Smpd5 (Sphingomyelin phosphodiesterase 5), Mus musculus

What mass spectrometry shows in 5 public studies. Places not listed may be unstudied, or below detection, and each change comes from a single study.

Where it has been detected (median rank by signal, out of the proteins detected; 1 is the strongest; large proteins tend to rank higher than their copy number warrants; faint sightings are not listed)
round spermatids: no. 1700 of 5200 (1 study)
testis: no. 3200 of 8400 (1 study)
sperm: no. 2400 of 4600 (2 studies, 2100 to 2600)

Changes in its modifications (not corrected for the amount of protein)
S2 phosphorylation (D6MZJ6): HBSS starvation (1 h) vs fed DMEM, in ULK1-re-expressing cells [ULK1/ULK2 double knockout mouse embryonic fibroblasts]: 1.6x higher (n=5)